C8orf33 (UPF0488 protein C8orf33) in Homo sapiens (entries 1 to 230 of 461)

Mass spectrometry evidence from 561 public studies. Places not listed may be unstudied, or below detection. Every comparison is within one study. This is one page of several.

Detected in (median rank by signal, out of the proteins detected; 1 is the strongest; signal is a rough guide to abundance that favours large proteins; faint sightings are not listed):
A375R cells: #620 of 5600 (1 study)
IMR-90 cells: #1200 of 7500 (1 study)
kidney organoids: #830 of 3500 (1 study)
OVCAR-8 cells: #1100 of 6000 (3 studies, 850 to 2400)
RCC4 cells: #1200 of 6300 (1 study)
Expi293F cells: #890 of 3400 (1 study)
Flp-In T-REx 293 cells: #1500 of 8300 (1 study)
BLM cells: #1400 of 7700 (1 study)
Flp-In 293 cells: #1500 of 7700 (1 study)
HEK293T cells (Homo sapiens with Human immunodeficiency virus 1): #520 of 880 (1 study)
lymphoma cell lines: #1800 of 9100 (1 study)
RKO cells: #1600 of 6100 (6 studies, 1400 to 3000)
143B cells: #1400 of 4500 (1 study)
EBC-1 cells: #1400 of 5000 (2 studies, 820 to 2000)
LP-1 cells: #1900 of 8100 (1 study)
prostate cancer cells: #1600 of 5800 (2 studies, 610 to 2600)
HUVEC-CS cells: #1700 of 5900 (1 study)
T-REx-293 cells: #1800 of 7100 (2 studies, 1300 to 2400)
glioma stem cells: #2000 of 8500 (2 studies, 1900 to 2200)
HEK293 Flp-In cells: #2000 of 8400 (1 study)
HEK293A cells: #1500 of 4400 (1 study)
bladder cancer cell lines: #1600 of 4900 (1 study)
SK-MEL-147 cells: #2000 of 8000 (1 study)
colon cancer cells: #1800 of 6100 (1 study)
SEM cells: #2100 of 8100 (1 study)
cardiac organoids: #1900 of 6600 (1 study)
HEK293T cells: #1900 of 5700 (35 studies, middle half 1400 to 2500)
A549-ACE2 cells (Homo sapiens with Severe acute respiratory syndrome-related coronavirus): #1900 of 5700 (1 study)
A431 cells: #2300 of 7900 (3 studies, 1900 to 2600)
Jurkat cells: #2100 of 6800 (11 studies, middle half 1700 to 3100)
germinal vesicle oocytes: #2000 of 6000 (1 study)
SK-N-BE(2) cells: #2100 of 6800 (2 studies, 1700 to 2500)
brain organoids (Homo sapiens with Oropouche virus): #1900 of 5200 (1 study)
A549 cells (Homo sapiens with Influenza A virus): #2400 of 8600 (3 studies, 2100 to 3300)
HMy2.C1R cells: #2400 of 7700 (1 study)
THP-1 macrophages: #2000 of 5500 (4 studies, 460 to 3800)
colorectal adenoma: #2100 of 6300 (2 studies, 1900 to 2400)
intrahepatic cholangiocarcinoma cell lines: #1400 of 2700 (1 study)
MOLM-13 cells: #2100 of 5800 (3 studies, 680 to 2500)
K029A cells: #2200 of 6600 (1 study)
endothelial colony forming cells: #2500 of 8300 (1 study)
HEK293 cells: #2200 of 6400 (39 studies, middle half 1700 to 2800)
MD55A3 cells: #2500 of 7700 (1 study)
H1299 cells: #2400 of 7300 (3 studies, 2100 to 2500)
A549 cells (Homo sapiens with Influenza B virus): #2100 of 5300 (1 study)
2-cell embryo: #2200 of 6100 (1 study)
NCI-H23 cells: #2200 of 6100 (2 studies, 1000 to 3400)
KMS-34 cells: #2000 of 4700 (1 study)
KBM-7 cells: #2500 of 7500 (1 study)
A549 cells: #2500 of 7200 (19 studies, middle half 2000 to 3300)
Ramos cells: #2200 of 5500 (4 studies, 1900 to 3700)
JSQ-3 cells: #1700 of 3300 (1 study)
KG-1 cells: #2300 of 6000 (1 study)
DLD-1 cells: #2600 of 7800 (4 studies, 2100 to 3200)
KG-1a cells: #2300 of 6000 (1 study)
OPM-2 cells: #2700 of 8100 (1 study)
H460 cells: #2400 of 6500 (1 study)
KCNR cells: #2800 of 8700 (1 study)
A549-ACE2 cells (Homo sapiens with Severe acute respiratory syndrome coronavirus 2): #2300 of 5700 (3 studies, 1800 to 3100)
THP-1 cells: #2400 of 6100 (7 studies, 1400 to 3700)
A2780 cells: #2600 of 7600 (2 studies, 2300 to 3000)
UM-UC-3 cells: #2200 of 5200 (1 study)
MFM223 and MDA-MB-231 cells: #2600 of 6900 (1 study)
RMG-1 cells: #1600 of 2500 (1 study)
OECM-1 cells: #2600 of 6700 (1 study)
MDA-MB-468 cells: #2600 of 6700 (3 studies, 2300 to 4300)
induced pluripotent stem cells: #2800 of 7800 (9 studies, middle half 2600 to 3100)
SW480 cells: #2600 of 6900 (7 studies, 2300 to 3700)
glioblastoma primary cells: #1800 of 3200 (1 study)
U937 cells: #2300 of 5400 (6 studies, 1300 to 3200)
MCF-7 cells: #2500 of 6400 (15 studies, middle half 1900 to 3200)
jejunal enteroids: #2600 of 6700 (1 study)
MV4-11 cells: #2600 of 6700 (5 studies, 1000 to 2900)
embryoid bodies: #2700 of 7200 (1 study)
CD4+ T cells: #2800 of 7700 (2 studies, 2200 to 3500)
A549-ACE2 cells: #2400 of 5700 (3 studies, 1800 to 3100)
HT-29 cells: #2800 of 7500 (5 studies, 2000 to 3100)
HCT116 cells: #2500 of 6000 (22 studies, middle half 2200 to 2700)
H441 cells: #2900 of 7700 (2 studies, 2800 to 3000)
LS174T cells: #2500 of 6000 (1 study)
hESC-derived organoids: #2800 of 7200 (1 study)
AGS cells: #2400 of 5300 (3 studies, 2300 to 3200)
Huh7 xenograft tumor (Homo sapiens with Mus musculus): #2200 of 4400 (1 study)
SCC61 cells: #1900 of 3300 (1 study)
THP-1 cells (Homo sapiens with Semliki Forest virus): #2300 of 4900 (1 study)
BT-474 cells: #2900 of 8000 (2 studies, 2700 to 3200)
HEL cells: #2400 of 5500 (1 study)
K562 cells: #2800 of 6900 (14 studies, middle half 2600 to 3100)
SK-N-BE(2)-C cells: #2300 of 4700 (1 study)
colon organoids: #2900 of 7500 (1 study)
U1 cells (Homo sapiens with Human immunodeficiency virus 1): #2700 of 6400 (1 study)
HAP1 cells: #2800 of 7100 (10 studies, middle half 2100 to 3400)
neutrophils: #1700 of 2500 (1 study)
KM12SM cells: #2800 of 6700 (1 study)
CHME3 cells: #2100 of 3800 (1 study)
blastocyst: #2600 of 5800 (1 study)
NCI-H1975 cells: #3000 of 7900 (1 study)
ABC-1 cells: #2000 of 3300 (1 study)
SK-OV-3 cells: #2100 of 3900 (1 study)
iPSC-derived midbrain progenitor cells: #2800 of 6700 (1 study)
KM12 cells: #2500 of 5500 (2 studies, 2300 to 2800)
skin fibroblasts: #3000 of 7300 (2 studies, 2900 to 3000)
intestinal epithelial cell monolayers: #2600 of 5500 (1 study)
NALM-6 cells: #3100 of 8100 (1 study)
lentoid bodies: #3200 of 8700 (1 study)
hematopoietic stem cells: #2000 of 3500 (1 study)
OCI-AML2 cells: #2500 of 5200 (2 studies, 2500 to 2600)
EA.hy926 cells: #3100 of 7900 (2 studies, 2800 to 3400)
SIG-M5 cells: #2700 of 5800 (1 study)
AC16 cells: #2800 of 6500 (2 studies, 2300 to 3400)
MOLT-4 cells: #2600 of 5600 (2 studies, 2400 to 2800)
LPS141 cells: #2900 of 6600 (1 study)
PL-21 cells: #2700 of 5700 (1 study)
trophectoderm-like cells: #3300 of 8600 (1 study)
OCI-AML5 cells: #2700 of 5900 (1 study)
SW620 cells: #2900 of 6800 (3 studies, 1900 to 3500)
MDA-MB-415 cells: #2300 of 4000 (1 study)
SCC13 cells: #2300 of 4400 (1 study)
OCI-AML3 cells: #2400 of 4500 (2 studies, 1300 to 3400)
Kasumi-1 cells: #2400 of 4500 (2 studies, 1400 to 3400)
MCF10A cells: #3000 of 7300 (4 studies, 2000 to 4300)
skin: #2200 of 3700 (1 study)
T24 cells: #3100 of 7700 (2 studies, 3100 to 3200)
U2OS cells: #2600 of 5400 (7 studies, 1800 to 2900)
RS4;11 cells: #2800 of 5800 (1 study)
Mono-Mac-6 cells: #2800 of 6000 (1 study)
PLB-985 cells: #2800 of 5900 (1 study)
BE(2)-C cells: #3100 of 7400 (1 study)
UT-7 cells: #2800 of 5900 (1 study)
T cells: #2500 of 4800 (4 studies, 2000 to 3100)
AMO-1 cells: #2300 of 3900 (2 studies, 1200 to 3400)
MDA-MB-231 cells: #2800 of 5800 (18 studies, middle half 2500 to 3200)
HCC1937 cells: #2300 of 4100 (1 study)
HEL92.1.7 cells: #2800 of 5800 (1 study)
HL-60 cells: #2700 of 5500 (2 studies, 2100 to 3400)
RD cells: #3200 of 7700 (2 studies, 2900 to 3500)
MEG-01 cells: #3200 of 7300 (2 studies, 2600 to 3800)
MM6 cells: #2800 of 5900 (1 study)
293T cells (Homo sapiens with Severe acute respiratory syndrome coronavirus 2): #3200 of 7600 (1 study)
HPNE cells: #2600 of 4900 (1 study)
A375 cells: #2900 of 6000 (12 studies, middle half 1900 to 3200)
SH-SY5Y cells: #3300 of 8000 (10 studies, middle half 2800 to 4200)
cholangiocytes: #3200 of 7500 (1 study)
OE33 cells: #2800 of 5500 (1 study)
Calu-3 cells: #3200 of 7400 (2 studies, 2800 to 3700)
imBMEP-A cells: #2200 of 3500 (1 study)
QBI-293 cells: #3100 of 7000 (1 study)
colorectal tumor: #3800 of 10000 (1 study)
293T cells: #3300 of 7600 (1 study)
GSC456 glioblastoma stem cells: #3200 of 7000 (1 study)
melanoma: #3300 of 7300 (1 study)
T-ALL cells: #3300 of 7500 (1 study)
foreskin fibroblasts: #3300 of 7200 (1 study)
RERF-LC-KJ cells: #2200 of 3300 (1 study)
EOL-1 cells: #3000 of 5900 (1 study)
BJ-5ta cells: #3100 of 6400 (1 study)
diffuse intrinsic pontine glioma cells: #2300 of 3300 (1 study)
neural stem cells: #3600 of 8400 (2 studies, 3100 to 4100)
soleus muscle: #3000 of 5800 (1 study)
HCCLM3 cells: #3000 of 5800 (1 study)
PANC-1 cells: #3500 of 7800 (3 studies, 2200 to 4100)
Burkitt lymphoma tumor: #2800 of 4900 (1 study)
LS180 cells: #4100 of 11000 (1 study)
breast tumor: #2900 of 5400 (2 studies, 1800 to 4000)
gastric cancer cell lines: #3400 of 7500 (1 study)
Calu-3 cells (Homo sapiens with Severe acute respiratory syndrome coronavirus 2): #3400 of 7400 (3 studies, 2900 to 4900)
lung adenocarcinoma cells: #3400 of 7100 (2 studies, 1200 to 5500)
KURAMOCHI cells: #2900 of 5100 (1 study)
MEL202 R625G-DEG cells: #3600 of 7900 (1 study)
HMC3 cells: #3600 of 8100 (2 studies)
OCI-Ly1 cells: #3600 of 7900 (1 study)
Capan-2 cells: #2800 of 4900 (1 study)
EGI-1 cells: #3100 of 5800 (1 study)
Huh7 cells: #3500 of 7500 (8 studies, middle half 2400 to 4100)
SaOS-2 cells: #3000 of 5400 (2 studies, 2300 to 3600)
SK-MEL-28 cells: #4200 of 11000 (1 study)
SW1463 cells: #3800 of 8600 (1 study)
MAST109 cells: #3800 of 8700 (1 study)
PC-3 cells: #3500 of 7200 (6 studies, 2000 to 4100)
HUVEC: #3800 of 8500 (3 studies, 3700 to 4400)
KM12L4a cells: #3100 of 5600 (1 study)
A549 cells (Homo sapiens with Human adenovirus C serotype 5): #3100 of 5600 (1 study)
OVSAHO cells: #2900 of 5000 (1 study)
1BR3-hTERT cells: #3600 of 7400 (1 study)
mobilized peripheral blood CD34+ cells: #3800 of 8300 (1 study)
Ishikawa cells: #3500 of 6800 (1 study)
Hs 578T cells: #3200 of 5600 (2 studies, 2800 to 3500)
skin tumor: #3400 of 6500 (1 study)
MIA PaCa-2 cells: #3300 of 6100 (9 studies, middle half 2600 to 3600)
Merkel cell carcinoma xenograft tumor (Homo sapiens with Mus musculus): #4400 of 11000 (1 study)
SKM-1 cells: #3300 of 6000 (1 study)
ovarian tumor: #3800 of 8100 (2 studies, 3800 to 3900)
SET-2 cells: #3300 of 5900 (1 study)
GP2d cells: #3400 of 6200 (1 study)
H9 embryonic stem cells: #2900 of 4600 (1 study)
SNU-C5 cells (Homo sapiens with Escherichia coli): #4100 of 9100 (1 study)
HT-1080 cells: #3500 of 6600 (4 studies, 2100 to 5100)
22Rv1 cells: #3300 of 6000 (5 studies, 1200 to 3500)
Huh7 cells (Homo sapiens with MERS coronavirus): #3500 of 6900 (1 study)
BT-20 cells: #3300 of 6000 (2 studies, 1600 to 5000)
glioblastoma cells: #3600 of 7200 (3 studies, 3400 to 4300)
HepG2 cells: #3800 of 7700 (11 studies, middle half 3500 to 4300)
Mast97 cells: #4000 of 8700 (1 study)
telencephalic organoids: #3300 of 5900 (1 study)
Caco-2 cells: #3300 of 5800 (2 studies, 2900 to 3600)
JJN-3 cells: #4000 of 8400 (1 study)
iPSC-derived midbrain dopaminergic neurons: #3600 of 6800 (2 studies, 2900 to 4200)
ME-1 cells: #3300 of 5800 (1 study)
midbrain organoids: #3400 of 6300 (1 study)
prostate cancer organoids: #3700 of 7100 (1 study)
enteroids: #3500 of 6300 (1 study)
HaCaT cells: #4000 of 8400 (3 studies, 3700 to 4500)
MCF7 and T47D cells: #3800 of 7400 (1 study)
WM239A cells: #3700 of 7200 (1 study)
RPMI-8226 cells: #3500 of 6200 (2 studies, 2700 to 4200)
AsPC-1 cells: #2800 of 4000 (1 study)
dermal fibroblasts: #3500 of 6400 (3 studies, 2600 to 3900)
SNU-C5 cells: #4000 of 8000 (1 study)
VL-17A cells: #3500 of 6100 (1 study)
MM.1S cells: #3400 of 5900 (7 studies, 1600 to 5000)
JHOC-5 cells: #3700 of 6900 (2 studies, 3500 to 3800)
BT-549 cells: #3800 of 7200 (2 studies, 3400 to 4200)
NCI-H2030 cells: #3300 of 5600 (2 studies, 3200 to 3500)
kidney tubular epithelial cells: #4300 of 9200 (1 study)
SD-1 cells: #3400 of 5700 (1 study)
HPAF-II cells: #3200 of 4900 (1 study)
embryonic stem cells: #4000 of 8100 (4 studies, 2300 to 4900)
Caco-2 cells (Homo sapiens with Severe acute respiratory syndrome coronavirus 2): #3600 of 6300 (2 studies, 3400 to 3800)
A549 cells (Homo sapiens with Severe acute respiratory syndrome coronavirus 2): #3300 of 5500 (2 studies, 2000 to 4700)
umbilical vein endothelial cells: #3600 of 6200 (2 studies, 3200 to 3900)